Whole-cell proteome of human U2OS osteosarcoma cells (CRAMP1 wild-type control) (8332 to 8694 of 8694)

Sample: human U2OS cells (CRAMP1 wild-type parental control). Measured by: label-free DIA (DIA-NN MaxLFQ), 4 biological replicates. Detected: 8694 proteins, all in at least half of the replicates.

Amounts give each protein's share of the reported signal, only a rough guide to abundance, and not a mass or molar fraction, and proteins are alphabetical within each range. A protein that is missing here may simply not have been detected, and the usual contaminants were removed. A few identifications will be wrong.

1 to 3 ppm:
ABCB9 (ABC-type oligopeptide transporter ABCB9); ABCC10 (ATP-binding cassette sub-family C member 10); ACVR2A (Activin receptor type-2A); ADAM22 (Disintegrin and metalloproteinase domain-containing protein 22); ADCK2 (Uncharacterized aarF domain-containing protein kinase 2); ADGRA3 (Adhesion G protein-coupled receptor A3); ADGRG6 (Adhesion G-protein coupled receptor G6); AHI1 (Jouberin); AKAP7 (A-kinase anchor protein 7 isoform gamma); ANKRD36C (Ankyrin repeat domain-containing protein 36C).
ARHGAP11A (Rho GTPase-activating protein 11A); ASB7 (Ankyrin repeat and SOCS box protein 7); ASB8 (Ankyrin repeat and SOCS box protein 8); ATG4A (Cysteine protease ATG4A); ATMIN (ATM interactor); ATXN7L1 (Ataxin-7-like protein 1); BAHD1 (Bromo adjacent homology domain-containing 1 protein); BCL2 (Apoptosis regulator Bcl-2); BRPF3 (Bromodomain and PHD finger-containing protein 3); BRWD3 (Bromodomain and WD repeat-containing protein 3).
BTBD7 (BTB/POZ domain-containing protein 7); C1QL1 (C1q-related factor); C9orf85 (Uncharacterized protein C9orf85); CAPRIN2 (Caprin-2); CARD6 (Caspase recruitment domain-containing protein 6); CDC25A (M-phase inducer phosphatase 1); CDH6 (Cadherin-6); CDK20 (Cyclin-dependent kinase 20); CEP152 (Centrosomal protein of 152 kDa); CEP290 (Centrosomal protein of 290 kDa).
CES2 (Cocaine esterase); CIBAR1 (CBY1-interacting BAR domain-containing protein 1); CITED2 (Cbp/p300-interacting transactivator 2); CMTM8 (CKLF-like MARVEL transmembrane domain-containing protein 8); CNKSR3 (Connector enhancer of kinase suppressor of ras 3); CNTROB (Centrobin); COL22A1 (Collagen alpha-1(XXII) chain); COQ10B (Coenzyme Q-binding protein COQ10 homolog B, mitochondrial); CPEB2 (Cytoplasmic polyadenylation element-binding protein 2); CREM (cAMP-responsive element modulator).
CRY2 (Cryptochrome-2); CTNNA2 (Catenin alpha-2); CTTNBP2 (Cortactin-binding protein 2); CXCL16 (C-X-C motif chemokine 16); DCHS2 (Protocadherin-23); DEF6 (Differentially expressed in FDCP 6 homolog); DENND1B (DENN domain-containing protein 1B); DMRTA1 (Doublesex- and mab-3-related transcription factor A1); DNAAF3 (Dynein axonemal assembly factor 3); DNAH3 (Dynein axonemal heavy chain 3).
DNAH6 (Dynein axonemal heavy chain 6); DNAJC6 (Auxilin); DOCK3 (Dedicator of cytokinesis protein 3); DSC2 (Desmocollin-2); ERCC6L2 (DNA excision repair protein ERCC-6-like 2); ETV4 (ETS translocation variant 4); FAAH2 (Fatty-acid amide hydrolase 2); FAM110B (Protein FAM110B); FAM219A (Protein FAM219A); FAP (Prolyl endopeptidase FAP).
FBXO10 (F-box only protein 10); FERMT3 (Fermitin family homolog 3); FGD6 (FYVE, RhoGEF and PH domain-containing protein 6); GAS8 (Dynein regulatory complex subunit 4); GBP4 (Guanylate-binding protein 4); GCNT1 (Beta-1,3-galactosyl-O-glycosyl-glycoprotein beta-1,6-N-acetylglucosaminyltransferase); GDF15 (Growth/differentiation factor 15); GK5 (Glycerol kinase 5); GLUD2 (Glutamate dehydrogenase 2, mitochondrial); HDAC4 (Histone deacetylase 4).
HMGXB4 (HMG domain-containing protein 4); HS6ST1 (Heparan-sulfate 6-O-sulfotransferase 1); HSD17B3 (17-beta-hydroxysteroid dehydrogenase type 3); HYCC2 (Hyccin 2); IFNGR1 (Interferon gamma receptor 1); IFRD1 (Interferon-related developmental regulator 1); IFT46 (Intraflagellar transport protein 46 homolog); INO80D (INO80 complex subunit D); INTS6L (Integrator complex subunit 6-like); INVS (Inversin).
IQCA1 (Dynein regulatory complex protein 11); ITGB1BP1 (Integrin beta-1-binding protein 1); KCTD1 (Potassium channel tetramerization domain containing 1); KDM4C (Lysine-specific demethylase 4C); KIAA1586 (E3 SUMO-protein ligase KIAA1586); KIF26A (Kinesin-like protein KIF26A); KLHL17 (Kelch-like protein 17); LATS2 (Serine/threonine-protein kinase LATS2); LFNG (Beta-1,3-N-acetylglucosaminyltransferase lunatic fringe); LGALS7 (Galectin-7).
LTBP2 (Latent-transforming growth factor beta-binding protein 2); MAGEL2 (MAGE-like protein 2); MAP3K5 (Mitogen-activated protein kinase kinase kinase 5); MB (Myoglobin); MCM9 (DNA helicase MCM9); MCPH1 (Microcephalin); MDFIC (MyoD family inhibitor domain-containing protein); METTL25B (Methyltransferase-like protein 25B); MIDN (Midnolin); MLLT10 (Protein AF-10).
MORC4 (MORC family CW-type zinc finger protein 4); MSANTD4 (Myb/SANT-like DNA-binding domain-containing protein 4); MT-CO3 (Cytochrome c oxidase subunit 3); MTHFD2L (Bifunctional methylenetetrahydrofolate dehydrogenase/cyclohydrolase 2, mitochondrial); NDST2 (Bifunctional heparan sulfate N-deacetylase/N-sulfotransferase 2); NEK4 (Serine/threonine-protein kinase Nek4); NFIL3 (Nuclear factor interleukin-3-regulated protein); NINJ1 (Ninjurin-1); NLK (Serine/threonine-protein kinase NLK); NLRC5 (Protein NLRC5).
NOS1 (Nitric oxide synthase 1); NOS1AP (Carboxyl-terminal PDZ ligand of neuronal nitric oxide synthase protein); OAS1 (2'-5'-oligoadenylate synthase 1); OTUD3 (OTU domain-containing protein 3); PCBP4 (Poly(rC)-binding protein 4); PDCD1LG2 (Programmed cell death 1 ligand 2); PDZD7 (PDZ domain-containing protein 7); PLAT (Tissue-type plasminogen activator); PLCXD1 (PI-PLC X domain-containing protein 1); PLEKHG1 (Pleckstrin homology domain-containing family G member 1).
PODNL1 (Podocan-like protein 1); POT1 (Protection of telomeres protein 1); PRDM15 (PR domain zinc finger protein 15); PRICKLE2 (Prickle-like protein 2); PRRT3 (Proline-rich transmembrane protein 3); PWWP2A (PWWP domain-containing protein 2A); RANBP17 (Ran-binding protein 17); RAP1GAP (Rap1 GTPase-activating protein 1); RAVER1; RBAK (RB-associated KRAB zinc finger protein).
REST (RE1-silencing transcription factor); RFNG (Beta-1,3-N-acetylglucosaminyltransferase radical fringe); RPL37 (Large ribosomal subunit protein eL37); RPS6KA6 (Ribosomal protein S6 kinase alpha-6); RSF1 (Remodeling and spacing factor 1); RSRP1 (Arginine/serine-rich protein 1); RTEL1 (Regulator of telomere elongation helicase 1); RWDD3 (RWD domain-containing protein 3); SEMA3F (Semaphorin-3F); SENP7 (Sentrin-specific protease 7).
SF3B4 (Splicing factor 3B subunit 4); SGCB (Beta-sarcoglycan); SHLD3 (Shieldin complex subunit 3); SIPA1L3 (Signal-induced proliferation-associated 1-like protein 3); SLC25A29 (Mitochondrial basic amino acids transporter); SLC35E2B (Solute carrier family 35 member E2B); SLC7A6OS (Probable RNA polymerase II nuclear localization protein SLC7A6OS); SLF1 (SMC5-SMC6 complex localization factor protein 1); SMAD9 (Mothers against decapentaplegic homolog 9); SNRNP25 (U11/U12 small nuclear ribonucleoprotein 25 kDa protein).
SNRNP35 (U11/U12 small nuclear ribonucleoprotein 35 kDa protein); SNRNP48 (U11/U12 small nuclear ribonucleoprotein 48 kDa protein); ST3GAL4 (CMP-N-acetylneuraminate-beta-galactosamide-alpha-2,3-sialyltransferase 4); STK36 (Serine/threonine-protein kinase 36); STX11 (Syntaxin-11); STYXL1 (Serine/threonine/tyrosine-interacting-like protein 1); SUSD6 (Sushi domain-containing protein 6); SYDE2 (Rho GTPase-activating protein SYDE2); SYNGAP1 (Ras/Rap GTPase-activating protein SynGAP); TANGO2 (Transport and Golgi organization protein 2 homolog).
TENT5B (Terminal nucleotidyltransferase 5B); THAP4 (Peroxynitrite isomerase THAP4); TIGD2 (Tigger transposable element-derived protein 2); TLNRD1 (Talin rod domain-containing protein 1); TMC6 (Transmembrane channel-like protein 6); TOGARAM1 (TOG array regulator of axonemal microtubules protein 1); TP73 (Tumor protein p73); TRAF4 (TNF receptor-associated factor 4); TRERF1 (Transcriptional-regulating factor 1); TRIM13 (E3 ubiquitin-protein ligase TRIM13).
TSR2 (Pre-rRNA-processing protein TSR2 homolog); TTC31 (Tetratricopeptide repeat protein 31); TTC9 (Tetratricopeptide repeat protein 9A); TTLL4 (Tubulin monoglutamylase TTLL4); UBTD2 (Ubiquitin domain-containing protein 2); UBXN11 (UBX domain-containing protein 11); ULBP2 (UL16-binding protein 2); USPL1 (SUMO-specific isopeptidase USPL1); VDR (Vitamin D3 receptor); VNN1 (Pantetheinase).
WIPF3 (WAS/WASL-interacting protein family member 3); WNT5A (Protein Wnt-5a); ZBTB12 (Zinc finger and BTB domain-containing protein 12); ZBTB49 (Zinc finger and BTB domain-containing protein 49); ZFP37 (Zinc finger protein 37 homolog); ZFP92 (Zinc finger protein 92 homolog); ZMYND19 (Zinc finger MYND domain-containing protein 19); ZNF195 (Zinc finger protein 195); ZNF224 (Zinc finger protein 224); ZNF226 (Zinc finger protein 226).
ZNF260 (Zinc finger protein 260); ZNF283 (Zinc finger protein 283); ZNF286B (Putative zinc finger protein 286B); ZNF395 (Zinc finger protein 395); ZNF414 (Zinc finger protein 414); ZNF420 (Zinc finger protein 420); ZNF616 (Zinc finger protein 616); ZNF655 (Zinc finger protein 655); ZNF780A (Zinc finger protein 780A); ZNF799 (Zinc finger protein 799).
ZNF805 (Zinc finger protein 805); ZNF829 (Zinc finger protein 829); ZNF888 (Zinc finger protein 888); ZSCAN12 (Zinc finger and SCAN domain-containing protein 12); ZXDB (Zinc finger X-linked protein ZXDB).

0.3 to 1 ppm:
ABHD15 (Protein ABHD15); ADPRM (Manganese-dependent ADP-ribose/CDP-alcohol diphosphatase); AKR1B10 (Aldo-keto reductase family 1 member B10); AMY1B/AMY1C/AMY1A (Alpha-amylase 1B); ANK1 (Ankyrin-1); ANKRD20A12P (Putative ankyrin repeat domain-containing protein 20A12 pseudogene); ANKS6 (Ankyrin repeat and SAM domain-containing protein 6); AOX1 (Aldehyde oxidase); APOBEC3G (DNA dC->dU-editing enzyme APOBEC-3G); ARHGAP44 (Rho GTPase-activating protein 44); ARL10 (ADP-ribosylation factor-like protein 10); ARNT2 (Aryl hydrocarbon receptor nuclear translocator 2); ASF1A (Histone chaperone ASF1A); ASTN2 (Astrotactin-2); ATF6B (Cyclic AMP-dependent transcription factor ATF-6 beta); B4GALT6 (Beta-1,4-galactosyltransferase 6); B4GAT1 (Beta-1,4-glucuronyltransferase 1); BACH2 (Transcription regulator protein BACH2); BRD1 (Bromodomain-containing protein 1); C19orf44 (Uncharacterized protein C19orf44); CASTOR1 (Cytosolic arginine sensor for mTORC1 subunit 1); CASZ1 (Zinc finger protein castor homolog 1).
CENPP (Centromere protein P); CEP295 (Centrosomal protein of 295 kDa); CHST4 (Carbohydrate sulfotransferase 4); CHSY3 (Chondroitin sulfate synthase 3); CP (Ceruloplasmin); CPLANE1 (Ciliogenesis and planar polarity effector 1); CRPPA (D-ribitol-5-phosphate cytidylyltransferase); CTDSP2 (Carboxy-terminal domain RNA polymerase II polypeptide A small phosphatase 2); CTNNBIP1 (Beta-catenin-interacting protein 1); DAP (Death-associated protein 1); DISC1 (Disrupted in schizophrenia 1 protein); DOP1A (Protein DOP1A); DUSP10 (Dual specificity protein phosphatase 10); DYNC2I1 (Cytoplasmic dynein 2 intermediate chain 1); E2F1 (Transcription factor E2F1); E4F1 (Transcription factor E4F1); EEIG1 (Early estrogen-induced gene 1 protein); ERBB3 (Receptor tyrosine-protein kinase erbB-3); ETFBKMT (Electron transfer flavoprotein beta subunit lysine methyltransferase); EVL (Ena/VASP-like protein); FAM171B (Protein FAM171B); FAM76B (Protein FAM76B).
FBXL17 (F-box/LRR-repeat protein 17); GADD45B (Growth arrest and DNA damage-inducible protein GADD45 beta); GAREM2 (GRB2-associated and regulator of MAPK protein 2); GINM1 (Glycoprotein integral membrane protein 1); GLT8D2 (Glycosyltransferase 8 domain-containing protein 2); GPR180 (Integral membrane protein GPR180); HELQ (Helicase POLQ-like); HMGCR (3-hydroxy-3-methylglutaryl-coenzyme A reductase); HOXC10 (Homeobox protein Hox-C10); HSD17B14 (L-fucose dehydrogenase); HYLS1 (Centriolar and ciliogenesis-associated protein HYLS1); IDS (Iduronate 2-sulfatase); INPP5A (Inositol polyphosphate-5-phosphatase A); INPP5E (Phosphatidylinositol polyphosphate 5-phosphatase type IV); ISL2 (Insulin gene enhancer protein ISL-2); JCAD (Junctional cadherin 5-associated protein); KCNQ5 (Potassium voltage-gated channel subfamily KQT member 5); KDELR2 (ER lumen protein-retaining receptor 2); KLHL8 (Kelch-like protein 8); LINS1 (Protein Lines homolog 1); LTBP1 (Latent-transforming growth factor beta-binding protein 1); LZTS1 (Leucine zipper putative tumor suppressor 1).
LZTS3 (Leucine zipper putative tumor suppressor 3); MAB21L1 (Putative nucleotidyltransferase MAB21L1); MAMLD1 (Mastermind-like domain-containing protein 1); MFSD6 (Major facilitator superfamily domain-containing protein 6); MSANTD3 (Myb/SANT-like DNA-binding domain-containing protein 3); MYC (Myc proto-oncogene protein); MYO3A (Myosin-IIIa); NAP1L3 (Nucleosome assembly protein 1-like 3); NAV2 (Neuron navigator 2); NCCRP1 (F-box only protein 50); NEBL (Nebulette); NIPA2 (Magnesium transporter NIPA2); NKAP (NF-kappa-B-activating protein); NLGN4X (Neuroligin-4, X-linked); NRIP3 (Nuclear receptor-interacting protein 3); NTNG1 (Netrin-G1); NUAK2 (NUAK family SNF1-like kinase 2); PCDH1 (Protocadherin-1); PDE8A (High affinity cAMP-specific and IBMX-insensitive 3',5'-cyclic phosphodiesterase 8A); PDZRN3 (E3 ubiquitin-protein ligase PDZRN3); PGAP1 (GPI inositol-deacylase); PJA2 (E3 ubiquitin-protein ligase Praja-2).
PLEKHA7 (Pleckstrin homology domain-containing family A member 7); PLEKHG4B (Pleckstrin homology domain-containing family G member 4B); PLXNB1 (Plexin-B1); PPP1R15B (Protein phosphatase 1 regulatory subunit 15B); PRDM4 (PR domain zinc finger protein 4); PTMA (Prothymosin alpha); RAI1 (Retinoic acid-induced protein 1); RARA (Retinoic acid receptor alpha); RASEF (Ras and EF-hand domain-containing protein); RESF1 (Retroelement silencing factor 1); REV3L (DNA polymerase zeta catalytic subunit); RNF180 (E3 ubiquitin-protein ligase RNF180); SERF2 (Small EDRK-rich factor 2); SFI1 (Protein SFI1 homolog); SIX1 (Homeobox protein SIX1); SLCO4C1 (Solute carrier organic anion transporter family member 4C1); SMAD3 (Mothers against decapentaplegic homolog 3); SMOC1 (SPARC-related modular calcium-binding protein 1); SPIRE2 (Protein spire homolog 2); SYT17 (Synaptotagmin-17); TAF4B (Transcription initiation factor TFIID subunit 4B); TET3 (Methylcytosine dioxygenase TET3).
TLCD2 (TLC domain-containing protein 2); TMPRSS13 (Transmembrane protease serine 13); TMTC1 (Protein O-mannosyl-transferase TMTC1); TRIM23 (E3 ubiquitin-protein ligase TRIM23); TRIM9 (E3 ubiquitin-protein ligase TRIM9); TRMO (tRNA (adenine(37)-N6)-methyltransferase); TSNARE1 (t-SNARE domain-containing protein 1); USP45 (Ubiquitin carboxyl-terminal hydrolase 45); WSB1 (WD repeat and SOCS box-containing protein 1); WTIP (Wilms tumor protein 1-interacting protein); YJU2B (Probable splicing factor YJU2B); ZBED6 (Zinc finger BED domain-containing protein 6); ZDBF2 (DBF4-type zinc finger-containing protein 2); ZFP30 (Zinc finger protein 30 homolog); ZFP90 (Zinc finger protein 90 homolog); ZNF114 (Zinc finger protein 114); ZNF236 (Zinc finger protein 236); ZNF280D (Zinc finger protein 280D); ZNF292 (Zinc finger protein 292); ZNF34 (Zinc finger protein 34); ZNF354A (Zinc finger protein 354A); ZNF367 (Zinc finger protein 367).
ZNF446 (Zinc finger protein 446); ZNF485 (Zinc finger protein 485); ZNF555 (Zinc finger protein 555); ZNF594 (Zinc finger protein 594); ZNF670 (Zinc finger protein 670); ZNF740 (Zinc finger protein 740); ZNF771 (Zinc finger protein 771); ZSCAN25 (Zinc finger and SCAN domain-containing protein 25).

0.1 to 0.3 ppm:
ATG4D (Cysteine protease ATG4D); B3GNT4 (N-acetyllactosaminide beta-1,3-N-acetylglucosaminyltransferase 4); CHST2 (Carbohydrate sulfotransferase 2); CSF1 (Macrophage colony-stimulating factor 1); DUSP14 (Dual specificity protein phosphatase 14); ELL2 (RNA polymerase II elongation factor ELL2); HPD (4-hydroxyphenylpyruvate dioxygenase); KCTD16 (BTB/POZ domain-containing protein KCTD16); NRIP1 (Nuclear receptor-interacting protein 1); OSER1 (Oxidative stress-responsive serine-rich protein 1); PCDHB3 (Protocadherin beta-3); RTL10 (Protein Bop); SLC4A4 (Electrogenic sodium bicarbonate cotransporter 1); SLC6A15 (Sodium-dependent neutral amino acid transporter B(0)AT2); SLIT2 (Slit homolog 2 protein); ZNF436 (Zinc finger protein 436); ZNF70 (Zinc finger protein 70).

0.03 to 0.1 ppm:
ARMCX4 (Armadillo repeat-containing X-linked protein 4).